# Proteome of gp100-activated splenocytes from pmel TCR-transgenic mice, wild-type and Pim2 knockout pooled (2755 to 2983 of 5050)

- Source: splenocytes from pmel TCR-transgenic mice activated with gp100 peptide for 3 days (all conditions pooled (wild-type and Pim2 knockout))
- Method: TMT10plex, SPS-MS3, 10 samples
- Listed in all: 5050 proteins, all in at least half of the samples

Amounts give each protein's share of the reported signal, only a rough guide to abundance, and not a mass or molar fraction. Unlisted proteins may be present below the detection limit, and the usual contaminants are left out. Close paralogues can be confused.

Ndrg3 (Protein NDRG3) [Q9QYF9]: 20 ppm; Cdkn1b (Cyclin-dependent kinase inhibitor 1B) [P46414]: 20 ppm; Med1 (Mediator of RNA polymerase II transcription subunit 1) [Q925J9]: 20 ppm; Itpr2 (Inositol 1,4,5-trisphosphate-gated calcium channel ITPR2) [Q9Z329]: 20 ppm; Txnl4a (Thioredoxin-like protein 4A) [P83877]: 20 ppm; Denr (Density-regulated protein) [Q9CQJ6]: 20 ppm; Kdm4a (Lysine-specific demethylase 4A) [Q8BW72]: 20 ppm; Arhgap17 (Rho GTPase-activating protein 17) [Q3UIA2]: 20 ppm; Mphosph6 (M-phase phosphoprotein 6) [Q9D1Q1]: 20 ppm; Mrps25 (Small ribosomal subunit protein mS25) [Q9D125]: 20 ppm; Setdb1 (Histone-lysine N-methyltransferase SETDB1) [O88974]: 20 ppm; Raf1 (RAF proto-oncogene serine/threonine-protein kinase) [Q99N57]: 20 ppm; Pbk (Lymphokine-activated killer T-cell-originated protein kinase) [Q9JJ78]: 20 ppm; Kgd4 (Alpha-ketoglutarate dehydrogenase component 4) [Q9CQX8]: 20 ppm; Tprkb (EKC/KEOPS complex subunit Tprkb) [Q8QZZ7]: 20 ppm; Gpatch8 (G patch domain-containing protein 8) [A2A6A1]: 20 ppm; Rwdd4 (RWD domain-containing protein 4) [Q9CPR1]: 20 ppm; Man2c1 (Alpha-mannosidase 2C1) [Q91W89]: 20 ppm; Sap30bp (SAP30-binding protein) [Q02614]: 20 ppm; Mrpl55 (Large ribosomal subunit protein mL55) [Q9CZ83]: 20 ppm; Qtrt1 (Queuine tRNA-ribosyltransferase catalytic subunit 1) [Q9JMA2]: 20 ppm; Ndufb1 (NADH dehydrogenase [ubiquinone] 1 beta subcomplex subunit 1) [P0DN34]: 20 ppm; Smyd5 (Protein-lysine N-trimethyltransferase SMYD5) [Q3TYX3]: 20 ppm; Them6 (Protein THEM6) [Q80ZW2]: 20 ppm; Gltp (Glycolipid transfer protein) [Q9JL62]: 20 ppm; Eif4e2 (Eukaryotic translation initiation factor 4E type 2) [Q8BMB3]: 20 ppm; Hmgn1 (Non-histone chromosomal protein HMG-14) [P18608]: 20 ppm; Nop10 (H/ACA ribonucleoprotein complex subunit 3) [Q9CQS2]: 20 ppm; Mpc2 (Mitochondrial pyruvate carrier 2) [Q9D023]: 20 ppm; Acox3 (Peroxisomal acyl-coenzyme A oxidase 3) [Q9EPL9]: 20 ppm.
Asap1 (Arf-GAP with SH3 domain, ANK repeat and PH domain-containing protein 1) [Q9QWY8]: 20 ppm; Cetn2 (Centrin-2) [Q9R1K9]: 20 ppm; Gtf3c4 (General transcription factor 3C polypeptide 4) [Q8BMQ2]: 20 ppm; Csrp3 (Cysteine and glycine-rich protein 3) [P50462]: 20 ppm; Rabepk (Rab9 effector protein with kelch motifs) [Q8VCH5]: 20 ppm; Atg5 (Autophagy protein 5) [Q99J83]: 20 ppm; Wdr89 (WD repeat-containing protein 89) [Q9D0R9]: 20 ppm; Prpf39 (Pre-mRNA-processing factor 39) [Q8K2Z2]: 20 ppm; Prmt7 (Protein arginine N-methyltransferase 7) [Q922X9]: 20 ppm; Abcb7 (Iron-sulfur clusters transporter ABCB7, mitochondrial) [Q61102]: 19 ppm; Ttc1 (Tetratricopeptide repeat protein 1) [Q91Z38]: 19 ppm; Foxo1 (Forkhead box protein O1) [Q9R1E0]: 19 ppm; Zmym4 (Zinc finger MYM-type protein 4) [A2A791]: 19 ppm; Fbll1 (RNA 2'-O-methyltransferase FBLL1) [Q80WS3]: 19 ppm; Rap2b (Ras-related protein Rap-2b) [P61226]: 19 ppm; Sbno1 (Protein strawberry notch homolog 1) [Q689Z5]: 19 ppm; Ubac2 (Ubiquitin-associated domain-containing protein 2) [Q8R1K1]: 19 ppm; Pls1 (Plastin-1) [Q3V0K9]: 19 ppm; Zfpl1 (Zinc finger protein-like 1) [Q9DB43]: 19 ppm; Pih1d1 (PIH1 domain-containing protein 1) [Q9CQJ2]: 19 ppm; Galnt1 (Polypeptide N-acetylgalactosaminyltransferase 1) [O08912]: 19 ppm; Ints8 (Integrator complex subunit 8) [Q80V86]: 19 ppm; Racgap1 (Rac GTPase-activating protein 1) [Q9WVM1]: 19 ppm; Ndufb8 (NADH dehydrogenase [ubiquinone] 1 beta subcomplex subunit 8, mitochondrial) [Q9D6J5]: 19 ppm; Abcb1a (ATP-dependent translocase ABCB1) [P21447]: 19 ppm; Trappc4 (Trafficking protein particle complex subunit 4) [Q9ES56]: 19 ppm; Ppp1r18 (Phostensin) [Q8BQ30]: 19 ppm; Nsrp1 (Nuclear speckle splicing regulatory protein 1) [Q5NCR9]: 19 ppm; Ncdn (Neurochondrin) [Q9Z0E0]: 19 ppm; Smg6 (Telomerase-binding protein EST1A) [P61406]: 19 ppm.
Kifc1 (Kinesin-like protein KIFC1) [Q9QWT9]: 19 ppm; Setd1a (Histone-lysine N-methyltransferase SETD1A) [E9PYH6]: 19 ppm; Tex10 (Testis-expressed protein 10) [Q3URQ0]: 19 ppm; Sco1 (Protein SCO1 homolog, mitochondrial) [Q5SUC9]: 19 ppm; Os9 (Protein OS-9) [Q8K2C7]: 19 ppm; Hmgb3 (High mobility group protein B3) [O54879]: 19 ppm; Prmt6 (Protein arginine N-methyltransferase 6) [Q6NZB1]: 19 ppm; Utp20 (Small subunit processome component 20 homolog) [Q5XG71]: 19 ppm; Lamtor3 (Ragulator complex protein LAMTOR3) [O88653]: 19 ppm; Iws1 (Protein IWS1 homolog) [Q8C1D8]: 19 ppm; Top1 (DNA topoisomerase 1) [Q04750]: 19 ppm; Larp4 (La-related protein 4) [Q8BWW4]: 19 ppm; Arid4a (AT-rich interactive domain-containing protein 4A) [F8VPQ2]: 19 ppm; Riok1 (Serine/threonine-protein kinase RIO1) [Q922Q2]: 19 ppm; Kdm3a (Lysine-specific demethylase 3A) [Q6PCM1]: 19 ppm; Clp1 (Polyribonucleotide 5'-hydroxyl-kinase Clp1) [Q99LI9]: 19 ppm; Mrpl50 (Large ribosomal subunit protein mL50) [Q8VDT9]: 19 ppm; Grsf1 (G-rich sequence factor 1) [Q8C5Q4]: 19 ppm; Prkdc (DNA-dependent protein kinase catalytic subunit) [P97313]: 19 ppm; Mthfs (5-formyltetrahydrofolate cyclo-ligase) [Q9D110]: 19 ppm; Seh1l (Nucleoporin SEH1) [Q8R2U0]: 19 ppm; As3mt (Arsenite methyltransferase) [Q91WU5]: 19 ppm; Lztfl1 (Leucine zipper transcription factor-like protein 1) [Q9JHQ5]: 19 ppm; Foxk1 (Forkhead box protein K1) [P42128]: 19 ppm; Tmlhe (Trimethyllysine dioxygenase, mitochondrial) [Q91ZE0]: 19 ppm; Lat (Linker for activation of T-cells family member 1) [O54957]: 19 ppm; Rchy1 (RING finger and CHY zinc finger domain-containing protein 1) [Q9CR50]: 19 ppm; Npepl1 (Probable aminopeptidase NPEPL1) [Q6NSR8]: 19 ppm; Irf8 (Interferon regulatory factor 8) [P23611]: 19 ppm; Iscu (Iron-sulfur cluster assembly enzyme ISCU) [Q9D7P6]: 19 ppm.
Unc119 (Protein unc-119 homolog A) [Q9Z2R6]: 19 ppm; Heatr6 (HEAT repeat-containing protein 6) [Q6P1G0]: 19 ppm; Yars2 (Tyrosine--tRNA ligase, mitochondrial) [Q8BYL4]: 19 ppm; Pelo (Protein pelota homolog) [Q80X73]: 19 ppm; Cep250 (Centrosome-associated protein CEP250) [Q60952]: 19 ppm; Med23 (Mediator of RNA polymerase II transcription subunit 23) [Q80YQ2]: 18 ppm; Plk1 (Serine/threonine-protein kinase PLK1) [Q07832]: 18 ppm; Pdlim5 (PDZ and LIM domain protein 5) [Q8CI51]: 18 ppm; Ptges2 (Prostaglandin E synthase 2) [Q8BWM0]: 18 ppm; Cops7a (COP9 signalosome complex subunit 7a) [Q9CZ04]: 18 ppm; Emc1 (ER membrane protein complex subunit 1) [Q8C7X2]: 18 ppm; Ppp3r1 (Calcineurin subunit B type 1) [Q63810]: 18 ppm; Trpv2 (Transient receptor potential cation channel subfamily V member 2) [Q9WTR1]: 18 ppm; Apmap (Adipocyte plasma membrane-associated protein) [Q9D7N9]: 18 ppm; Emc2 (ER membrane protein complex subunit 2) [Q9CRD2]: 18 ppm; Nanp (N-acylneuraminate-9-phosphatase) [Q9CPT3]: 18 ppm; Ctsa (Lysosomal protective protein) [P16675]: 18 ppm; Iap (IgE-binding protein) [P03975]: 18 ppm; Vps13a (Intermembrane lipid transfer protein VPS13A) [Q5H8C4]: 18 ppm; Haus1 (HAUS augmin-like complex subunit 1) [Q8BHX1]: 18 ppm; Ciao1 (Probable cytosolic iron-sulfur protein assembly protein CIAO1) [Q99KN2]: 18 ppm; Knop1 (Lysine-rich nucleolar protein 1) [Q9Z2Q2]: 18 ppm; Armc8 (Armadillo repeat-containing protein 8) [Q9DBR3]: 18 ppm; Rasa2 (Ras GTPase-activating protein 2) [P58069]: 18 ppm; Bub1b (Mitotic checkpoint serine/threonine-protein kinase BUB1 beta) [Q9Z1S0]: 18 ppm; Ctcf (Transcriptional repressor CTCF) [Q61164]: 18 ppm; Dohh (Deoxyhypusine hydroxylase) [Q99LN9]: 18 ppm; Dlgap5 (Disks large-associated protein 5) [Q8K4R9]: 18 ppm; Chchd5 (Coiled-coil-helix-coiled-coil-helix domain-containing protein 5) [Q9CQP3]: 18 ppm; Cep97 (Centrosomal protein of 97 kDa) [Q9CZ62]: 18 ppm.
Ociad1 (OCIA domain-containing protein 1) [Q9CRD0]: 18 ppm; Rrp15 (RRP15-like protein) [Q9CYX7]: 18 ppm; Prkaa1 (5'-AMP-activated protein kinase catalytic subunit alpha-1) [Q5EG47]: 18 ppm; Vti1b (Vesicle transport through interaction with t-SNAREs homolog 1B) [O88384]: 18 ppm; Chd1 (Chromodomain-helicase-DNA-binding protein 1) [P40201]: 18 ppm; Gys1 (Glycogen [starch] synthase, muscle) [Q9Z1E4]: 18 ppm; Sacs (Sacsin) [Q9JLC8]: 18 ppm; Dlgap4 (Disks large-associated protein 4) [B1AZP2]: 18 ppm; Nkap/Nkapl (NF-kappa-B-activating protein) [Q9D0F4]: 18 ppm; Wdr48 (WD repeat-containing protein 48) [Q8BH57]: 18 ppm; Lrch1 (Leucine-rich repeat and calponin homology domain-containing protein 1) [P62046]: 18 ppm; Gcc1 (GRIP and coiled-coil domain-containing protein 1) [Q9D4H2]: 18 ppm; Mrps31 (Small ribosomal subunit protein mS31) [Q61733]: 18 ppm; Unc45a (Protein unc-45 homolog A) [Q99KD5]: 18 ppm; Znf592 (Zinc finger protein 592) [Q8BHZ4]: 18 ppm; Iah1 (Isoamyl acetate-hydrolyzing esterase 1 homolog) [Q9DB29]: 18 ppm; Steep1 (STING ER exit protein) [Q8VDP2]: 18 ppm; Gfus (GDP-L-fucose synthase) [P23591]: 18 ppm; Stk38l (Serine/threonine-protein kinase 38-like) [Q7TSE6]: 18 ppm; Fxr2 (RNA-binding protein FXR2) [Q9WVR4]: 18 ppm; Psmf1 (Proteasome inhibitor PI31 subunit) [Q8BHL8]: 18 ppm; Rabgef1 (Rab5 GDP/GTP exchange factor) [Q9JM13]: 18 ppm; Magt1 (Dolichyl-diphosphooligosaccharide--protein glycosyltransferase subunit MAGT1) [Q9CQY5]: 18 ppm; Szrd1 (SUZ RNA-binding domain-containing) [Q6NXN1]: 18 ppm; Khnyn (Protein KHNYN) [Q80U38]: 18 ppm; Ttc39b (Tetratricopeptide repeat protein 39B) [Q8BYY4]: 18 ppm; Nelfe (Negative elongation factor E) [P19426]: 18 ppm; Hgs (Hepatocyte growth factor-regulated tyrosine kinase substrate) [Q99LI8]: 18 ppm; Ifi30 (Gamma-interferon-inducible lysosomal thiol reductase) [Q9ESY9]: 18 ppm; Armc10 (Armadillo repeat-containing protein 10) [Q9D0L7]: 18 ppm.
Coq5 (2-methoxy-6-polyprenyl-1,4-benzoquinol methylase, mitochondrial) [Q9CXI0]: 18 ppm; Mrpl47 (Large ribosomal subunit protein uL29m) [Q8K2Y7]: 18 ppm; Timm8b (Mitochondrial import inner membrane translocase subunit Tim8 B) [P62077]: 18 ppm; Gsdmd (Gasdermin-D) [Q9D8T2]: 18 ppm; Rab9a (Ras-related protein Rab-9A) [Q9R0M6]: 18 ppm; Nle1 (Notchless protein homolog 1) [Q8VEJ4]: 18 ppm; Clec16a (Protein CLEC16A) [Q80U30]: 18 ppm; Nedd1 (Protein NEDD1) [P33215]: 18 ppm; Slc25a24 (Mitochondrial adenyl nucleotide antiporter SLC25A24) [Q8BMD8]: 18 ppm; Eci2 (Enoyl-CoA delta isomerase 2) [Q9WUR2]: 18 ppm; Dcaf7 (DDB1- and CUL4-associated factor 7) [P61963]: 18 ppm; Bri3bp (BRI3-binding protein) [Q8BXV2]: 18 ppm; Ascc2 (Activating signal cointegrator 1 complex subunit 2) [Q91WR3]: 18 ppm; Rab4b (Ras-related protein Rab-4B) [Q91ZR1]: 18 ppm; Q8K039 (Uncharacterized protein KIAA1143 homolog): 18 ppm; Desi1 (Desumoylating isopeptidase 1) [Q9CQT7]: 18 ppm; Vamp3 (Vesicle-associated membrane protein 3) [P63024]: 18 ppm; Irf2 (Interferon regulatory factor 2) [P23906]: 18 ppm; Men1 (Menin) [O88559]: 18 ppm; Mrpl9 (Large ribosomal subunit protein bL9m) [Q99N94]: 18 ppm; Ndufaf1 (Complex I intermediate-associated protein 30, mitochondrial) [Q9CWX2]: 18 ppm; Mpi (Mannose-6-phosphate isomerase) [Q924M7]: 17 ppm; Ttpal (Alpha-tocopherol transfer protein-like) [Q9D3D0]: 17 ppm; Nipsnap1 (Protein NipSnap homolog 1) [O55125]: 17 ppm; Ttc5 (Tetratricopeptide repeat protein 5) [Q99LG4]: 17 ppm; Pepd (Xaa-Pro dipeptidase) [Q11136]: 17 ppm; Syap1 (Synapse-associated protein 1) [Q9D5V6]: 17 ppm; Grwd1 (Glutamate-rich WD repeat-containing protein 1) [Q810D6]: 17 ppm; Prrc1 (Protein PRRC1) [Q3UPH1]: 17 ppm; Nr4a3 (Nuclear receptor subfamily 4 group A member 3) [Q9QZB6]: 17 ppm.
Rcor1 (REST corepressor 1) [Q8CFE3]: 17 ppm; Gle1 (mRNA export factor GLE1) [Q8R322]: 17 ppm; Sfr1 (Swi5-dependent recombination DNA repair protein 1 homolog) [Q8BP27]: 17 ppm; Reps1 (RalBP1-associated Eps domain-containing protein 1) [O54916]: 17 ppm; Pik3c3 (Phosphatidylinositol 3-kinase catalytic subunit type 3) [Q6PF93]: 17 ppm; Ggh (Gamma-glutamyl hydrolase) [Q9Z0L8]: 17 ppm; Git1 (ARF GTPase-activating protein GIT1) [Q68FF6]: 17 ppm; Smad2 (Mothers against decapentaplegic homolog 2) [Q62432]: 17 ppm; Cops7b (COP9 signalosome complex subunit 7b) [Q8BV13]: 17 ppm; Dad1 (Dolichyl-diphosphooligosaccharide--protein glycosyltransferase subunit DAD1) [P61804]: 17 ppm; Rsbn1 (Lysine-specific demethylase 9) [Q80T69]: 17 ppm; Med14 (Mediator of RNA polymerase II transcription subunit 14) [A2ABV5]: 17 ppm; Mettl1 (tRNA (guanine-N(7)-)-methyltransferase) [Q9Z120]: 17 ppm; Trip4 (Activating signal cointegrator 1) [Q9QXN3]: 17 ppm; Pdcl (Phosducin-like protein) [Q9DBX2]: 17 ppm; Kdm4b (Lysine-specific demethylase 4B) [Q91VY5]: 17 ppm; Q9CWU4 (UPF0690 protein C1orf52 homolog): 17 ppm; Nop9 (Nucleolar protein 9) [Q8BMC4]: 17 ppm; Stambpl1 (AMSH-like protease) [Q76N33]: 17 ppm; Hspbap1 (HSPB1-associated protein 1) [Q8BK58]: 17 ppm; Atg2b (Autophagy-related protein 2 homolog B) [Q80XK6]: 17 ppm; Rap1a (Ras-related protein Rap-1A) [P62835]: 17 ppm; Mob1a/Mob1b (MOB kinase activator 1A) [Q921Y0]: 17 ppm; Aurkb (Aurora kinase B) [O70126]: 17 ppm; Taf6 (Transcription initiation factor TFIID subunit 6) [Q62311]: 17 ppm; Ube4a (Ubiquitin conjugation factor E4 A) [E9Q735]: 17 ppm; Mrpl45 (Large ribosomal subunit protein mL45) [Q9D0Q7]: 17 ppm; Nudt16 (U8 snoRNA-decapping enzyme) [Q6P3D0]: 17 ppm; Mettl13 (eEF1A lysine and N-terminal methyltransferase) [Q91YR5]: 17 ppm; Vwa8 (von Willebrand factor A domain-containing protein 8) [Q8CC88]: 17 ppm.
Mettl3 (N(6)-adenosine-methyltransferase catalytic subunit METTL3) [Q8C3P7]: 17 ppm; Chd2 (Chromodomain-helicase-DNA-binding protein 2) [E9PZM4]: 17 ppm; Tk1 (Thymidine kinase, cytosolic) [P04184]: 17 ppm; Dtx3l (E3 ubiquitin-protein ligase DTX3L) [Q3UIR3]: 17 ppm; Ipcef1 (Interactor protein for cytohesin exchange factors 1) [Q5DU31]: 17 ppm; Incenp (Inner centromere protein) [Q9WU62]: 17 ppm; Ifih1 (Interferon-induced helicase C domain-containing protein 1) [Q8R5F7]: 17 ppm; Hsd17b11 (Estradiol 17-beta-dehydrogenase 11) [Q9EQ06]: 17 ppm; Pygl (Glycogen phosphorylase, liver form) [Q9ET01]: 17 ppm; Taf9b/Taf9 (Transcription initiation factor TFIID subunit 9B) [Q6NZA9]: 17 ppm; Itgb7 (Integrin beta-7) [P26011]: 17 ppm; Hsbp1 (Heat shock factor-binding protein 1) [Q9CQZ1]: 17 ppm; Rasa4 (Ras GTPase-activating protein 4) [Q6PFQ7]: 17 ppm; Scaf8 (SR-related and CTD-associated factor 8) [Q6DID3]: 17 ppm; Gps2 (G protein pathway suppressor 2) [Q921N8]: 17 ppm; Psme4 (Proteasome activator complex subunit 4) [Q5SSW2]: 17 ppm; Grap (GRB2-related adapter protein) [Q9CX99]: 17 ppm; Trim30a (Tripartite motif-containing protein 30A) [P15533]: 16 ppm; Pofut1 (GDP-fucose protein O-fucosyltransferase 1) [Q91ZW2]: 16 ppm.